Protein content of RM-1 prostate cancer tumors grown in syngeneic mice (1 to 255 of 10232)

RM-1 is a mouse prostate cancer cell line that forms tumors when implanted into immunocompetent mice of the matching strain. Whole tumors were removed, lysed and analysed by label-free data-independent mass spectrometry. The tumors contain the cancer cells together with host stroma, blood vessels and immune cells.

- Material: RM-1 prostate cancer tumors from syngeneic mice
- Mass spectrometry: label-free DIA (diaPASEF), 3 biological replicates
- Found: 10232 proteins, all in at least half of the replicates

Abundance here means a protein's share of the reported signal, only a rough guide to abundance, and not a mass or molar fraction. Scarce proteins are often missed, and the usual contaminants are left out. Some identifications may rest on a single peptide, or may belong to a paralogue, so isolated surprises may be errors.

- Acta2, Actin, aortic smooth muscle; 1.3%
- H4c1, Histone H4; 0.98%
- Vim, Vimentin; 0.93%
- Rps27a, Ubiquitin-ribosomal protein eS31 fusion protein; 0.84%
- Lgals1, Galectin-1; 0.68%
- Actb, Actin, cytoplasmic 1; 0.6%
- Pdia3, Protein disulfide-isomerase A3; 0.55%
- Alb, Albumin; 0.52%
- Lmna, Prelamin-A/C; 0.52%
- Anxa5, Annexin A5; 0.5%
- Hsp90ab1, Heat shock protein HSP 90-beta; 0.49%
- Gapdh, Glyceraldehyde-3-phosphate dehydrogenase; 0.49%
- Hist1h2af, Histone H2A type 1-F; 0.49%
- Hspa1b, Heat shock 70 kDa protein 1B; 0.49%
- Tubb4b, Tubulin beta-4B chain; 0.47%
- Atp5f1b, ATP synthase F(1) complex catalytic subunit beta, mitochondrial; 0.44%
- Hspa8, Heat shock cognate 71 kDa protein; 0.43%
- Rtn4, Reticulon-4; 0.41%
- Rpl4, Large ribosomal subunit protein uL4; 0.41%
- Hsp90b1, Endoplasmin; 0.38%
- Tuba1b, Tubulin alpha-1B chain; 0.37%
- Anxa2, Annexin A2; 0.36%
- H3c2, Histone H3.2; 0.35%
- Mif, Macrophage migration inhibitory factor; 0.35%
- S100a6, Protein S100-A6; 0.35%
- Hbb-b1, Hemoglobin subunit beta-1; 0.35%
- Atp5f1a, ATP synthase F(1) complex subunit alpha, mitochondrial; 0.34%
- Hnrnpk, Heterogeneous nuclear ribonucleoprotein K; 0.33%
- Hnrnph1, Heterogeneous nuclear ribonucleoprotein H; 0.33%
- Ppia, Peptidyl-prolyl cis-trans isomerase A; 0.32%
- Hnrnpu, Heterogeneous nuclear ribonucleoprotein U; 0.32%
- Pkm, Pyruvate kinase PKM; 0.31%
- Hnrnpa2b1, Heterogeneous nuclear ribonucleoproteins A2/B1; 0.3%
- Rps9, Small ribosomal subunit protein uS4; 0.29%
- Tpm3, Tropomyosin alpha-3 chain; 0.29%
- Anxa1, Annexin A1; 0.29%
- Eef1a1, Elongation factor 1-alpha 1; 0.29%
- Mdh2, Malate dehydrogenase, mitochondrial; 0.29%
- Rack1, Small ribosomal subunit protein RACK1; 0.28%
- Rpl7, Large ribosomal subunit protein uL30; 0.27%
- Cfl1, Cofilin-1; 0.27%
- Hnrnpa3, Heterogeneous nuclear ribonucleoprotein A3; 0.27%
- Ldha, L-lactate dehydrogenase A chain; 0.27%
- Rps3, Small ribosomal subunit protein uS3; 0.26%
- Actn1, Alpha-actinin-1; 0.25%
- Hba, Hemoglobin subunit alpha; 0.25%
- Rpl8, Large ribosomal subunit protein uL2; 0.25%
- Hspa5, Endoplasmic reticulum chaperone BiP; 0.25%
- Ywhaz, 14-3-3 protein zeta/delta; 0.25%
- Rps6, Small ribosomal subunit protein eS6; 0.24%
- Rpl11, Large ribosomal subunit protein uL5; 0.24%
- Slc25a5, ADP/ATP translocase 2; 0.24%
- Krt19, Keratin, type I cytoskeletal 19; 0.24%
- Krt8, Keratin, type II cytoskeletal 8; 0.24%
- Rdx, Radixin; 0.23%
- Pfn1, Profilin-1; 0.23%
- Rps25, Small ribosomal subunit protein eS25; 0.23%
- S100a10, Protein S100-A10; 0.23%
- Rps16, Small ribosomal subunit protein uS9; 0.22%
- Hnrnpc, Heterogeneous nuclear ribonucleoproteins C1/C2; 0.22%
- Rpsa, Small ribosomal subunit protein uS2; 0.22%
- Ddx17, Probable ATP-dependent RNA helicase DDX17; 0.22%
- Rpl27a, Large ribosomal subunit protein uL15; 0.22%
- Srsf1, Serine/arginine-rich splicing factor 1; 0.22%
- Calr, Calreticulin; 0.22%
- Nras, GTPase NRas; 0.21%
- Pgk1, Phosphoglycerate kinase 1; 0.21%
- Pabpc1, Polyadenylate-binding protein 1; 0.21%
- Ran, GTP-binding nuclear protein Ran; 0.21%
- Hspa9, Stress-70 protein, mitochondrial; 0.21%
- Pdia6, Protein disulfide-isomerase A6; 0.21%
- Hnrnpab, Heterogeneous nuclear ribonucleoprotein A/B; 0.21%
- Rps8, Small ribosomal subunit protein eS8; 0.2%
- P4hb, Protein disulfide-isomerase; 0.2%
- Txn, Thioredoxin; 0.2%
- Aldoa, Fructose-bisphosphate aldolase A; 0.2%
- Rpl30, Large ribosomal subunit protein eL30; 0.2%
- Pcbp2, Poly(rC)-binding protein 2; 0.2%
- Rpl18, Large ribosomal subunit protein eL18; 0.2%
- Ywhab, 14-3-3 protein beta/alpha; 0.2%
- Eno1, Alpha-enolase; 0.2%
- Aldh2, Aldehyde dehydrogenase, mitochondrial; 0.19%
- Rbmxl1, RNA binding motif protein, X-linked-like-1; 0.19%
- Rps18, Small ribosomal subunit protein uS13; 0.19%
- Slc25a3, Solute carrier family 25 member 3; 0.19%
- Ptbp1, Polypyrimidine tract-binding protein 1; 0.19%
- Pcbp1, Poly(rC)-binding protein 1; 0.19%
- Rps5, Small ribosomal subunit protein uS7; 0.19%
- Ncl, Nucleolin; 0.19%
- Rpl19, Large ribosomal subunit protein eL19; 0.19%
- Rplp0, Large ribosomal subunit protein uL10; 0.18%
- Arhgdia, Rho GDP-dissociation inhibitor 1; 0.18%
- Rpl10, Large ribosomal subunit protein uL16; 0.18%
- Rpl6, Large ribosomal subunit protein eL6; 0.17%
- Rps3a, Small ribosomal subunit protein eS1; 0.17%
- Nme2, Nucleoside diphosphate kinase B; 0.17%
- Capg, Macrophage-capping protein; 0.17%
- Rps4x, Small ribosomal subunit protein eS4; 0.17%
- Gnb1, Guanine nucleotide-binding protein G(I)/G(S)/G(T) subunit beta-1; 0.17%
- Pebp1, Phosphatidylethanolamine-binding protein 1; 0.17%
- Rps13, Small ribosomal subunit protein uS15; 0.17%
- Vdac1, Non-selective voltage-gated ion channel VDAC1; 0.17%
- Rplp2, Large ribosomal subunit protein P2; 0.17%
- Rpl31, Large ribosomal subunit protein eL31; 0.17%
- Fbl, rRNA 2'-O-methyltransferase fibrillarin; 0.16%
- Phb1, Prohibitin 1; 0.16%
- Rps14, Small ribosomal subunit protein uS11; 0.16%
- Tagln2, Transgelin-2; 0.16%
- Ywhae, 14-3-3 protein epsilon; 0.16%
- Canx, Calnexin; 0.16%
- Eif4a1, Eukaryotic initiation factor 4A-I; 0.16%
- Hnrnpl, Heterogeneous nuclear ribonucleoprotein L; 0.16%
- Eef2, Elongation factor 2; 0.16%
- Hspd1, 60 kDa heat shock protein, mitochondrial; 0.16%
- Hras, GTPase HRas; 0.16%
- H2bc7, Histone H2B type 1-F/J/L; 0.16%
- Hpx, Hemopexin; 0.16%
- Hspe1, 10 kDa heat shock protein, mitochondrial; 0.15%
- Ppib, Peptidyl-prolyl cis-trans isomerase B; 0.15%
- Rpl13, Large ribosomal subunit protein eL13; 0.15%
- Ddx39b, Spliceosome RNA helicase Ddx39b; 0.15%
- Vdac2, Non-selective voltage-gated ion channel VDAC2; 0.15%
- Vcp, Transitional endoplasmic reticulum ATPase; 0.15%
- Rpl15, Large ribosomal subunit protein eL15; 0.15%
- Lrrc59, Leucine-rich repeat-containing protein 59; 0.15%
- Plec, Plectin; 0.15%
- Rps12, Small ribosomal subunit protein eS12; 0.15%
- Rpl7a, Large ribosomal subunit protein eL8; 0.15%
- Rpl28, Large ribosomal subunit protein eL28; 0.15%
- Flnc, Filamin-C; 0.15%
- Rpl14, Large ribosomal subunit protein eL14; 0.14%
- Rpl23a, Large ribosomal subunit protein uL23; 0.14%
- Rpl13a, Large ribosomal subunit protein uL13; 0.14%
- Tubb2a, Tubulin beta-2A chain; 0.14%
- Rpl17, Large ribosomal subunit protein uL22; 0.14%
- Phb2, Prohibitin-2; 0.14%
- Rps19, Small ribosomal subunit protein eS19; 0.14%
- Krt18, Keratin, type I cytoskeletal 18; 0.14%
- Npm1, Nucleophosmin; 0.13%
- Esd, S-formylglutathione hydrolase; 0.13%
- Tf, Serotransferrin; 0.13%
- Rpl18a, Large ribosomal subunit protein eL20; 0.13%
- Cs, Citrate synthase, mitochondrial; 0.13%
- Eftud2, 116 kDa U5 small nuclear ribonucleoprotein component; 0.13%
- Srsf3, Serine/arginine-rich splicing factor 3; 0.13%
- Ywhaq, 14-3-3 protein theta; 0.13%
- Got2, Aspartate aminotransferase, mitochondrial; 0.13%
- Rpl23, Large ribosomal subunit protein uL14; 0.13%
- Serpinh1, Serpin H1; 0.12%
- Fus, RNA-binding protein FUS; 0.12%
- Clic1, Chloride intracellular channel protein 1; 0.12%
- Hnrnpa1, Heterogeneous nuclear ribonucleoprotein A1; 0.12%
- Rps23, Small ribosomal subunit protein uS12; 0.12%
- Phgdh, D-3-phosphoglycerate dehydrogenase; 0.12%
- Rps2, Small ribosomal subunit protein uS5; 0.12%
- Cltc, Clathrin heavy chain 1; 0.12%
- Cct3, T-complex protein 1 subunit gamma; 0.12%
- Tpi1, Triosephosphate isomerase; 0.12%
- Mybbp1a, Myb-binding protein 1A; 0.12%
- Rps7, Small ribosomal subunit protein eS7; 0.12%
- Rps27, Small ribosomal subunit protein eS27; 0.12%
- Slc25a4, ADP/ATP translocase 1; 0.12%
- Hnrnpm, Heterogeneous nuclear ribonucleoprotein M; 0.12%
- Elavl1, ELAV-like protein 1; 0.12%
- Cyb5r3, NADH-cytochrome b5 reductase 3; 0.11%
- Ddost, Dolichyl-diphosphooligosaccharide--protein glycosyltransferase 48 kDa subunit; 0.11%
- Myl6, Myosin light polypeptide 6; 0.11%
- Set, Protein SET; 0.11%
- Ganab, Neutral alpha-glucosidase AB; 0.11%
- Serpina1b, Alpha-1-antitrypsin 1-2; 0.11%
- Rps15a, Small ribosomal subunit protein uS8; 0.11%
- Calu, Calumenin; 0.11%
- Ybx1, Y-box-binding protein 1; 0.11%
- Rab7a, Ras-related protein Rab-7a; 0.11%
- Eef1d, Elongation factor 1-delta; 0.11%
- Rpl36, Large ribosomal subunit protein eL36; 0.11%
- Asph, Aspartyl/asparaginyl beta-hydroxylase; 0.11%
- Rpl3, Large ribosomal subunit protein uL3; 0.1%
- Snrpg, Small nuclear ribonucleoprotein G; 0.1%
- Kif5b, Kinesin-1 heavy chain; 0.1%
- Rps21, Small ribosomal subunit protein eS21; 0.1%
- Pgam1, Phosphoglycerate mutase 1; 0.1%
- Rps10, Small ribosomal subunit protein eS10; 0.1%
- Myh9, Myosin-9; 0.1%
- Atp5pd, ATP synthase peripheral stalk subunit d, mitochondrial; 0.1%
- Eif5a, Eukaryotic translation initiation factor 5A-1; 0.1%
- Rpl22, Large ribosomal subunit protein eL22; 0.1%
- Srsf7, Serine/arginine-rich splicing factor 7; 0.1%
- Arf1, ADP-ribosylation factor 1; 0.1%
- Atp5f1d, ATP synthase F(1) complex subunit delta, mitochondrial; 0.1%
- Cox4i1, Cytochrome c oxidase subunit 4 isoform 1, mitochondrial; 0.1%
- Rpl12, Large ribosomal subunit protein uL11; 0.099%
- Tcp1, T-complex protein 1 subunit alpha; 0.099%
- Hm13, Signal peptide peptidase; 0.098%
- Cep112, Centrosomal protein of 112 kDa; 0.098%
- Ddx5, Probable ATP-dependent RNA helicase DDX5; 0.097%
- Rpl27, Large ribosomal subunit protein eL27; 0.097%
- H2-D1, H-2 class I histocompatibility antigen, D-D alpha chain; 0.097%
- Rpl34, Large ribosomal subunit protein eL34; 0.096%
- Gsto1, Glutathione S-transferase omega-1; 0.094%
- Vapb, Vesicle-associated membrane protein-associated protein B; 0.094%
- Mdh1, Malate dehydrogenase, cytoplasmic; 0.093%
- Psme1, Proteasome activator complex subunit 1; 0.093%
- Eef1g, Elongation factor 1-gamma; 0.092%
- Rpn1, Dolichyl-diphosphooligosaccharide--protein glycosyltransferase subunit 1; 0.091%
- Snu13, NHP2-like protein 1; 0.09%
- Rap1a, Ras-related protein Rap-1A; 0.09%
- Anxa6, Annexin A6; 0.09%
- H1-3, Histone H1.3; 0.09%
- Rps26, Small ribosomal subunit protein eS26; 0.09%
- Rpl5, Large ribosomal subunit protein uL18; 0.089%
- Tubb5, Tubulin beta-5 chain; 0.089%
- Anp32a, Acidic leucine-rich nuclear phosphoprotein 32 family member A; 0.089%
- Arpc4, Actin-related protein 2/3 complex subunit 4; 0.088%
- Gnai2, Guanine nucleotide-binding protein G(i) subunit alpha-2; 0.087%
- Naca, Nascent polypeptide-associated complex subunit alpha, muscle-specific form; 0.087%
- Acadl, Long-chain specific acyl-CoA dehydrogenase, mitochondrial; 0.086%
- Stip1, Stress-induced-phosphoprotein 1; 0.086%
- Flna, Filamin-A; 0.086%
- Gpi, Glucose-6-phosphate isomerase; 0.085%
- Ywhah, 14-3-3 protein eta; 0.085%
- Rpl32, Large ribosomal subunit protein eL32; 0.085%
- Dhx9, ATP-dependent RNA helicase A; 0.085%
- Actn4, Alpha-actinin-4; 0.084%
- Tnfrsf11b, Tumor necrosis factor receptor superfamily member 11B; 0.084%, detected in 2 of 3
- Prdx5, Peroxiredoxin-5, mitochondrial; 0.084%
- Rpn2, Dolichyl-diphosphooligosaccharide--protein glycosyltransferase subunit 2; 0.084%
- Ywhag, 14-3-3 protein gamma; 0.084%
- Wdr1, WD repeat-containing protein 1; 0.084%
- Rbm3, RNA-binding protein 3; 0.084%
- Srsf4, Serine/arginine-rich splicing factor 4; 0.084%
- Actr3, Actin-related protein 3; 0.083%
- Rpl26, Large ribosomal subunit protein uL24; 0.083%
- Cct8, T-complex protein 1 subunit theta; 0.083%
- Mtco2, Cytochrome c oxidase subunit 2; 0.083%
- Ssb, Lupus La protein homolog; 0.082%
- Uqcrc1, Cytochrome b-c1 complex subunit 1, mitochondrial; 0.082%
- Hspa4, Heat shock 70 kDa protein 4; 0.081%
- Mtdh, Protein LYRIC; 0.08%
- Snrpb, Small nuclear ribonucleoprotein-associated protein B; 0.08%
- Atp5po, ATP synthase peripheral stalk subunit OSCP, mitochondrial; 0.08%
- Msn, Moesin; 0.08%
- Hsp90aa1, Heat shock protein HSP 90-alpha; 0.079%
- Myl12b, Myosin regulatory light chain 12B; 0.079%
- Tuba3a, Tubulin alpha-3 chain; 0.079%
- Apoa1, Apolipoprotein A-I; 0.079%
- Hnrnpdl, Heterogeneous nuclear ribonucleoprotein D-like; 0.079%
- Hnrnpd, Heterogeneous nuclear ribonucleoprotein D0; 0.078%
- Atp5f1c, ATP synthase F(1) complex subunit gamma, mitochondrial; 0.078%
- Lmnb1, Lamin-B1; 0.078%
- Tmed10, Transmembrane emp24 domain-containing protein 10; 0.078%
- Uggt1, UDP-glucose:glycoprotein glucosyltransferase 1; 0.078%
- Anp32b, Acidic leucine-rich nuclear phosphoprotein 32 family member B; 0.078%
- Slc25a24, Mitochondrial adenyl nucleotide antiporter SLC25A24; 0.077%
- Tpm4, Tropomyosin alpha-4 chain; 0.077%

Vimentin, galectin-1 and an actin reported as the smooth-muscle isoform lead the list, together with histones, chaperones and glycolytic enzymes typical of proliferating cells. Albumin and both hemoglobin chains rank highly, which reflects blood retained in the tumor rather than tumor-cell expression. Actin isoforms share many peptides, so the split between them is uncertain.